Mus musculus Syndetin (Vps50)

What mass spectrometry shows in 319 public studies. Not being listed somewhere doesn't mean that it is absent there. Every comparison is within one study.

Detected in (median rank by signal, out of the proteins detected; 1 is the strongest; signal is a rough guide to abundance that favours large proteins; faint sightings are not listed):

- quadriceps muscle — no. 400 of 3100 (1 study)
- thalamus — no. 930 of 8800 (1 study)
- N9 microglia — no. 820 of 6300 (1 study)
- cortical GFP-negative cells — no. 790 of 4700 (1 study)
- cultured hippocampal neurons — no. 920 of 4400 (1 study)
- NSC-34 cells — no. 1200 of 6300 (1 study)
- midbrain — no. 1100 of 5100 (1 study)
- cortical astrocytes — no. 1300 of 6500 (1 study)
- prefrontal cortex — no. 1300 of 5600 (4 studies, 780 to 1600)
- striatum — no. 1400 of 5700 (7 studies, 910 to 2500)
- B16 cells — no. 1500 of 5600 (1 study)
- MH22a cells — no. 1700 of 6300 (1 study)
- Th17 cells — no. 1700 of 6000 (1 study)
- olfactory bulb — no. 1500 of 4800 (2 studies, 1400 to 1600)
- frontal cortex — no. 1700 of 5400 (2 studies, 1300 to 2000)
- cortex — no. 1700 of 5400 (2 studies, 1600 to 1800)
- corpus callosum — no. 1700 of 5100 (2 studies, 1400 to 1900)
- brain — no. 1700 of 5500 (38 studies, middle half 1100 to 2400)
- forebrain — no. 2100 of 7600 (1 study)
- hippocampus — no. 1600 of 4500 (33 studies, middle half 1400 to 2200)
- sciatic nerve — no. 1900 of 6400 (5 studies, 1300 to 4100)
- nucleus accumbens — no. 1800 of 5400 (1 study)
- cerebellum — no. 2000 of 6600 (5 studies, 1700 to 3600)
- dorsal root ganglion — no. 2200 of 7900 (3 studies, 1900 to 3300)
- cortico-hippocampal neurons — no. 1500 of 3800 (1 study)
- spermatocytes — no. 2100 of 7000 (1 study)
- hippocampal neurons — no. 2100 of 7300 (2 studies, 1500 to 2800)
- primary neurons — no. 2400 of 9200 (1 study)
- B16-F10 cells — no. 2200 of 7400 (1 study)
- medial prefrontal cortex — no. 1300 of 2400 (1 study)
- cerebral cortex — no. 1900 of 5000 (13 studies, middle half 1400 to 2400)
- preosteoclasts — no. 2000 of 5600 (1 study)
- E0771 cells — no. 2100 of 6000 (1 study)
- CGR8 cells — no. 2100 of 6000 (1 study)
- ventral tegmental area — no. 1500 of 3200 (1 study)
- spinal cord macrophages — no. 2500 of 8400 (1 study)
- glomeruli — no. 2700 of 9700 (1 study)
- bone marrow-derived macrophages — no. 2200 of 6300 (5 studies, 710 to 3400)
- testis — no. 2700 of 8400 (3 studies, 1300 to 4600)
- iKras PDAC cells — no. 2100 of 5100 (1 study)
- embryo head — no. 2500 of 7400 (1 study)
- BV-2 cells — no. 2500 of 7100 (2 studies, 2000 to 2900)
- B cells — no. 2400 of 6800 (2 studies, 1100 to 3800)
- hypothalamus — no. 2300 of 6300 (5 studies, 1900 to 4100)
- forebrain excitatory neurons — no. 2000 of 4700 (1 study)
- pancreatic islets — no. 2800 of 8400 (3 studies, 2000 to 3700)
- MutuDC cells — no. 2500 of 6400 (1 study)
- spinal cord stem cell cultures — no. 2200 of 4900 (1 study)
- activated B cells — no. 2700 of 7800 (2 studies, 2600 to 2800)
- retina — no. 2400 of 6100 (5 studies, 1600 to 3800)
- alveolar macrophages — no. 2000 of 4000 (1 study)
- podocytes — no. 2700 of 7400 (1 study)
- ML-1 cells — no. 2700 of 7000 (1 study)
- spinal cord — no. 2300 of 5300 (2 studies, 2200 to 2500)
- immortalized macrophages — no. 2300 of 4900 (1 study)
- peripheral nerve — no. 1800 of 2900 (1 study)
- lung fibroblasts — no. 2800 of 7100 (1 study)
- mini-oocytes — no. 2600 of 6000 (1 study)
- spermatogonia — no. 2900 of 7300 (1 study)
- microglia — no. 2900 of 7400 (3 studies, 2500 to 6100)
- hippocampal CA pyramidal cell layer — no. 2100 of 3800 (1 study)
- immortalized bone marrow-derived macrophages — no. 2300 of 4400 (3 studies, 1900 to 2500)
- colon epithelial cells — no. 2900 of 6800 (3 studies, 2400 to 3900)
- pancreas — no. 3000 of 7400 (2 studies, 2300 to 3800)
- small intestine — no. 2800 of 6000 (2 studies, 2600 to 3100)
- AML cells — no. 2700 of 5600 (1 study)
- subcutaneous adipose tissue — no. 3400 of 8700 (1 study)
- visceral adipose tissue — no. 3400 of 8700 (1 study)
- C2C12 myotubes — no. 2200 of 3600 (1 study)
- NIH-3T3 cells — no. 2900 of 5800 (4 studies, 2400 to 4600)
- fibroblasts — no. 3000 of 6400 (2 studies, 2800 to 3200)
- LM3 cells — no. 2900 of 5800 (1 study)
- Hepa 1-6 cells — no. 3300 of 7800 (1 study)
- blood progenitor cells — no. 3500 of 8300 (1 study)
- macrophages — no. 2900 of 5500 (2 studies, 2300 to 3400)
- activated CD4+ T cells — no. 2600 of 4400 (1 study)
- CD4+ T cells — no. 3300 of 7100 (3 studies, 2800 to 4800)
- neural retina — no. 3100 of 6200 (2 studies, 2600 to 3500)
- MIN6 cells — no. 3500 of 8300 (1 study)
- ovary — no. 3500 of 7900 (1 study)
- liver endothelial cells — no. 2500 of 4100 (1 study)
- brown adipose tissue — no. 3200 of 6600 (2 studies, 2500 to 3900)
- Hoxb8-derived macrophages — no. 2800 of 5100 (2 studies, 2400 to 3200)
- liver sinusoidal endothelial cells — no. 3200 of 6500 (1 study)
- embryonic fibroblasts — no. 3300 of 6900 (12 studies, middle half 2500 to 4200)
- circle of Willis — no. 2500 of 4000 (1 study)
- embryo — no. 2900 of 5400 (2 studies, 2500 to 3300)
- IMG microglial cells — no. 3500 of 7700 (2 studies, 3100 to 3900)
- spinal cord neural stem cells — no. 2900 of 5400 (1 study)
- heart left ventricle — no. 2800 of 5000 (1 study)
- T cells — no. 3500 of 7400 (1 study)
- proximal colon — no. 3100 of 5900 (1 study)
- brain endothelial cells — no. 3200 of 6400 (2 studies, 3100 to 3300)
- Th2 cells — no. 3400 of 7200 (2 studies, 2100 to 4700)
- gonadal white adipocytes — no. 3500 of 7600 (1 study)
- lung — no. 3500 of 7400 (8 studies, middle half 3100 to 4800)
- cortical cultures (Mus musculus with Human alphaherpesvirus 1) — no. 2600 of 4100 (1 study)
- distal colon — no. 3200 of 6000 (1 study)
- Paneth cells (Mus musculus with Salmonella enterica) — no. 2800 of 4600 (1 study)
- MII oocytes — no. 3000 of 5200 (2 studies, 2900 to 3000)
- C2C12 cells — no. 3500 of 7200 (1 study)
- peritoneal macrophages — no. 3400 of 6800 (1 study)
- gastric epithelial cells — no. 2800 of 4400 (1 study)
- embryonic stem cells — no. 3300 of 6200 (10 studies, middle half 2800 to 3700)
- kidney — no. 3400 of 6600 (13 studies, middle half 3000 to 3900)
- pancreatic cancer organoids — no. 3000 of 5100 (1 study)
- muscle stem cells — no. 3500 of 6900 (1 study)
- naive CD4+ T cells — no. 2800 of 4500 (1 study)
- full-grown oocytes — no. 2700 of 4200 (1 study)
- late 2-cell embryo — no. 3100 of 5200 (2 studies, 2900 to 3200)
- RAW264.7 cells — no. 3000 of 4900 (1 study)
- dentate gyrus granule cell layer — no. 2600 of 3700 (1 study)
- kidney glomerulus — no. 4000 of 8800 (1 study)
- LLC cells — no. 3200 of 5500 (1 study)
- late 1-cell embryo — no. 3100 of 5200 (2 studies, 2900 to 3300)
- cultured microglia — no. 3600 of 7000 (1 study)
- somites — no. 3700 of 7500 (1 study)
- AML12 cells — no. 3300 of 5800 (2 studies, 2800 to 3800)
- cortical neurons — no. 3400 of 6000 (5 studies, 1100 to 3700)
- bEnd.3 cells — no. 3200 of 5300 (2 studies, 3000 to 3400)
- round spermatids — no. 3500 of 6100 (2 studies, 3300 to 3600)
- liver — no. 3700 of 6800 (14 studies, middle half 2700 to 4300)
- skin fibroblasts — no. 3300 of 5400 (1 study)
- Paneth cells — no. 3000 of 4600 (1 study)
- Ba/F3 cells — no. 3300 of 5300 (2 studies, 3200 to 3300)
- large intestine — no. 3800 of 7300 (1 study)
- lymph node T cells — no. 3800 of 7000 (1 study)
- pericytes — no. 3200 of 5000 (1 study)
- ileum — no. 3600 of 6100 (1 study)
- anterior presomitic mesoderm — no. 4000 of 7500 (1 study)
- kidney tubules — no. 3700 of 6600 (1 study)
- mast cells — no. 3800 of 6600 (1 study)
- CD8+ T cells — no. 3900 of 7100 (7 studies, 2300 to 4600)
- gastruloids — no. 3300 of 5000 (1 study)
- stomach — no. 4000 of 7400 (2 studies, 3500 to 4600)
- tenocytes — no. 3700 of 6200 (1 study)
- colon — no. 4400 of 8800 (3 studies, 3200 to 4600)
- primary myoblasts — no. 3700 of 6000 (1 study)
- paw skin — no. 4000 of 6900 (2 studies, 3700 to 4400)
- calvarial osteoblasts — no. 3400 of 4800 (1 study)
- head — no. 3700 of 5800 (1 study)
- heart — no. 3800 of 5900 (1 study)
- posterior presomitic mesoderm — no. 4300 of 7400 (1 study)
- lung tumor — no. 3800 of 5500 (1 study)
- cytotoxic T cells — no. 4200 of 6800 (3 studies, 3700 to 4300)
- bone marrow inflammatory monocytes — no. 4300 of 6700 (1 study)
- intestine — no. 4800 of 8000 (1 study)
- gonadal adipose tissue — no. 4300 of 6400 (1 study)
- thoracic aorta — no. 4700 of 7900 (1 study)
- subcutaneous white adipose tissue — no. 4500 of 7100 (2 studies, 4100 to 4900)
- thymus — no. 4800 of 8000 (1 study)
- hematopoietic progenitor cells — no. 4500 of 6600 (1 study)
- spleen — no. 5000 of 8200 (6 studies, 3200 to 5600)
- bone marrow — no. 4900 of 7600 (2 studies, 4100 to 5600)
- pluripotent stem cells — no. 4800 of 7000 (1 study)
- intestinal epithelial cells — no. 4900 of 7300 (1 study)
- hepatoma cells — no. 5800 of 8600 (1 study)

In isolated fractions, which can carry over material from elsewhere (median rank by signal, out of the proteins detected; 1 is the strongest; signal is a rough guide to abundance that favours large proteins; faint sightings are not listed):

- cerebral cortex, synaptoneurosomes — no. 750 of 8600 (1 study)
- striatum, synaptosomes — no. 1300 of 7800 (1 study)
- cortical neuron neurites, neurites — no. 1000 of 4500 (1 study)
- bone marrow, cytoplasm — no. 1600 of 8000 (1 study)
- brain, membranes — no. 1100 of 3900 (1 study)
- hippocampus, cytosol — no. 1800 of 7800 (1 study)
- cerebral cortex, synaptosomes — no. 1900 of 8100 (1 study)
- hippocampus, synaptosomes — no. 2000 of 8100 (1 study)
- cerebral cortex, cytosol — no. 2000 of 8200 (1 study)

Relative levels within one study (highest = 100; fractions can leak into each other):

- brain 100, kidney 45, liver 37
- BV-2 cells 100, cultured microglia 45, microglia 17
- brain 100, kidney 52, liver 31
- brain 100, lung 55, small intestine 43, stomach 38, down to liver 24
- sciatic nerve 100, dorsal spinal cord 90, dorsal root ganglion 38, paw skin 29

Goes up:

- day 3 vs day 0 of reprogramming, wild-type — mouse embryonic fibroblasts and early iPSC colonies during reprogramming with Yamanaka factors — 1.6× (n=3)
- Ctu1 knockout vs control, both with 50 nM rapamycin — mouse EPP2 pancreatic cancer cells with doxycycline-induced Cas9 — 1.5× (n=5)
- Elp3 knockout vs control, both with 50 nM rapamycin — mouse EPP2 pancreatic cancer cells with doxycycline-induced Cas9 — 1.6× (n=5)
- 4F mini-oocytes (day 21) vs in vivo fully grown oocytes — oocyte-like cells (mini-oocytes) induced in culture from mouse embryonic stem cells vs fully grown oocytes collected from ovaries of mice — 1.6× (n=3)

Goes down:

- CRM12 C. rodentium-attached cells (6 dpi) vs uninfected — EpCAM+ colonic epithelial cells sorted from distal colon of C57BL/6 mice — 1.3× (n=3)
- IgE and IL-4 vs untreated — cultured primary mouse mast cells — 2.2× (n=4)
- IL-4 and IL-33 vs untreated — cultured primary mouse mast cells — 1.7× (n=4)
- IgE, IL-4 and IL-33 vs untreated — cultured primary mouse mast cells — 1.6× (n=4)

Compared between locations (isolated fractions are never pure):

- isolated brain endothelial cells vs full brain tissue — Mus musculus — 2.2× lower (n=4)
- GFP-positive interneurons vs GFP-negative cells, both sham — Mus musculus — 2.5× higher (n=6)
- dorsal spinal cord vs dorsal root ganglia — Mus musculus — 2.3× higher (n=6)
- kidney vs brain — Mus musculus — 2.2× lower (n=2)
- kidney vs brain — Mus musculus — 1.9× lower (n=2)
- kidney vs liver, ZT10 — Mus musculus nuclear extract — 2.6× higher (n=3)
- liver vs brain — Mus musculus — 2.7× lower (n=2)
- liver vs brain — Mus musculus — 3.3× lower (n=2)

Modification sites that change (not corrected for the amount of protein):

- S494 phosphorylation (Q8CI71): dexamethasone vs untreated, both insulin-stimulated — mouse 3T3-L1 adipocytes differentiated in culture — 1.8× lower (n=4)
- S494 phosphorylation (Q8CI71): JAK2 V617F vs wild-type JAK2, both untreated — mouse Ba/F3 pro-B cells expressing JAK2 — 5.1× lower (n=4)
- S494 phosphorylation (Q8CI71): EPO vs untreated, wild-type JAK2 — mouse Ba/F3 pro-B cells expressing JAK2 — 3.4× lower (n=4)
- S494 phosphorylation (Q8CI71): ruxolitinib and EPO vs EPO alone, wild-type JAK2 — mouse Ba/F3 pro-B cells expressing JAK2 — 1.8× lower (n=4)
- S494 phosphorylation (Q8CI71): quizartinib (24 h) vs untreated — mouse Ba/F3 cells expressing FLT3-ITD with the insertion in the juxtamembrane domain — 2.3× lower (n=4)
- S494 phosphorylation (Q8CI71): HBSS starvation (1 h) vs fed DMEM, in ULK1-re-expressing cells — ULK1/ULK2 double knockout mouse embryonic fibroblasts — 1.5× higher (n=5)
- S494 phosphorylation (Q8CI71): 6 h of epiblast-like cell induction vs untreated — mouse embryonic stem cells (E14TG2a) differentiated towards epiblast-like cells — 5.6× higher (n=4)
- S494 phosphorylation (Q8CI71): 24 h of epiblast-like cell induction vs untreated — mouse embryonic stem cells (E14TG2a) differentiated towards epiblast-like cells — 5.7× higher (n=4)
- S494 phosphorylation (Q8CI71): 72 h of epiblast-like cell induction vs untreated — mouse embryonic stem cells (E14TG2a) differentiated towards epiblast-like cells — 3.1× higher (n=4)
- S494 phosphorylation (Q8CI71): day 3 vs day 1 after plating, Erk1 R84S — mouse NIH3T3 cell clones stably expressing human Erk1 — 3.3× higher (n=3)
- S496 phosphorylation (Q8CI71): chronic insulin vs untreated, both insulin-stimulated — mouse 3T3-L1 adipocytes differentiated in culture — 3.1× lower (n=4)
- S496 phosphorylation (Q8CI71): dexamethasone vs untreated, both insulin-stimulated — mouse 3T3-L1 adipocytes differentiated in culture — 2.3× lower (n=4)
- S498 phosphorylation (Q8CI71): Ybx1 shRNA knockdown vs non-targeting shRNA — mouse Ba/F3 pro-B cells expressing JAK2 V617F — 1.8× higher (n=4)
- S498 phosphorylation (Q8CI71): quizartinib (24 h) vs untreated — mouse Ba/F3 cells expressing FLT3-ITD with the insertion in the juxtamembrane domain — 2.1× lower (n=4)
- S498 phosphorylation (Q8CI71): HBSS starvation (1 h) vs fed DMEM, in ULK1-re-expressing cells — ULK1/ULK2 double knockout mouse embryonic fibroblasts — 1.5× higher (n=5)
- S546 phosphorylation (Q8CI71): dexamethasone vs untreated, both insulin-stimulated — mouse 3T3-L1 adipocytes differentiated in culture — 2.4× lower (n=4)
- S559 phosphorylation (Q8CI71): insulin (100 nM, 10 min) vs no insulin, in TNF-treated cells — mouse 3T3-L1 adipocytes differentiated in culture — 9.4× lower (n=4)
- S559 phosphorylation (Q8CI71): Ybx1 shRNA knockdown vs non-targeting shRNA — mouse Ba/F3 pro-B cells expressing JAK2 V617F — 1.6× lower (n=4)
- S559 phosphorylation (Q8CI71): 32 °C vs 37 °C, both in 350 mOsm/l medium — quiescent primary lung fibroblasts from mice, grown to confluence in culture — 1.5× higher (n=2)
- S559 phosphorylation (Q8CI71): day 3 vs day 1 after plating, Erk1 R84H — mouse NIH3T3 cell clones stably expressing human Erk1 — 3.1× higher (n=3)
- S595 phosphorylation (Q8CI71): norepinephrine (30 min) vs untreated — isolated pancreatic islets of mice — 2.1× lower (n=3)
- S598 phosphorylation (Q8CI71): pilocarpine-induced status epilepticus vs mock treatment, both 4 h after, diazepam given to both — hippocampus of adult male C57BL/6N mice — 1.3× lower (n=4)
- Y597 phosphotyrosine (Q8CI71): Fgfr2 lacking exon 18 vs full-length Fgfr2 — mouse NMuMG mammary epithelial cells stably expressing the indicated construct — 2.2× higher (n=3)